Title: SCMH1, Polycomb protein SCMH1, Homo sapiens

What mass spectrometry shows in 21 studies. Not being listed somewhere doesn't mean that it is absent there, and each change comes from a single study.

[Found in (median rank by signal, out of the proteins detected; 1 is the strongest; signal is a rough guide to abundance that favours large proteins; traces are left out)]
- D283 Med cells: #2500 of 9600 (1 study)
- Jurkat cells: #4300 of 7700 (1 study)
- pancreatic cancer cells: #4000 of 6300 (1 study)
- cancer cell lines: #4800 of 7300 (1 study)
- T47D cells: #4700 of 6900 (1 study)
- iPSC-derived cardiac cells: #4700 of 6800 (1 study)
- COR-L24 cells: #5500 of 8500 (1 study)
- TT cells: #5600 of 8100 (1 study)
- NCI-H660 cells: #6400 of 9500 (1 study)

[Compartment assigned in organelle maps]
- high-density nucleosol, including ribosome: HCC827 cells, MCF7 cells, U251 cells
- nucleus: NCI-H727 cells, HEK293 cells

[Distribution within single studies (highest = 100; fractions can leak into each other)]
- HCC2157 cells 100, SUM185PE cells 58, MDA-MB-468 cells 54, MDA-MB-453 cells 46, down to HCC1599 cells 35

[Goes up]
- day 1 vs day 0 of neuronal differentiation — H9 human embryonic stem cells differentiating into induced neurons by NGN2 induction — 2.6-fold (n=2)
- day 2 vs day 0 of neuronal differentiation — H9 human embryonic stem cells differentiating into induced neurons by NGN2 induction — 4.3-fold (n=2)
- day 4 vs day 0 of neuronal differentiation — H9 human embryonic stem cells differentiating into induced neurons by NGN2 induction — 4-fold (n=2)
- day 6 vs day 0 of neuronal differentiation — H9 human embryonic stem cells differentiating into induced neurons by NGN2 induction — 3.1-fold (n=2); this study has 3 more such comparisons
- activation for 6 h vs unstimulated — human Jurkat T cells — 1.7-fold (n=3)

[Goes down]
- hypoxia (1% O2, 1 week) vs normoxia (21% O2) — human HEK293 wild-type cells — 1.8-fold (n=3)
- day 3 of neuronal differentiation vs undifferentiated iPSCs — human KOLF2.1J iPSCs differentiated into neurons in culture — 7.7-fold (n=5)
- day 7 of neuronal differentiation vs undifferentiated iPSCs — human KOLF2.1J iPSCs differentiated into neurons in culture — 7.7-fold (n=5)
- day 10 of neuronal differentiation vs undifferentiated iPSCs — human KOLF2.1J iPSCs differentiated into neurons in culture — 12-fold (n=5)
- day 14 of neuronal differentiation vs undifferentiated iPSCs — human KOLF2.1J iPSCs differentiated into neurons in culture — 16-fold (n=5)
- 10 nM R1881 vs ethanol vehicle — human LNCaP cells grown in charcoal-stripped serum medium — 2.3-fold (n=3)

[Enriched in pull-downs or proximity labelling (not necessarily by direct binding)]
- CBX2 pull-down vs parental control — nuclear extract pull-downs from human diffuse midline glioma cells — quantified only in CBX2 wild-type (n=3)
- RING1B pull-down vs IgG control, cycling cells — anti-RING1B pull-downs from human fibroblasts vs anti-IgG pull-downs from human fibroblasts — quantified only in Cycling RING1B (n=3)
- RING1B pull-down vs IgG control, quiescent cells — anti-RING1B pull-downs from human fibroblasts vs anti-IgG pull-downs from human fibroblasts — quantified only in Quiescent RING1B (n=3)
- CXXC1 pull-down vs IgG control — anti-IgG, anti-CXXC1 and anti-SETD1 immunoprecipitations from human multiple myeloma cells — quantified only in CXXC1 IP (n=4)
- EZH2 ProtA-TurboID vs IgG control, after DMSO — human NCI-H69 small cell lung cancer cells — 6.1-fold (n=3)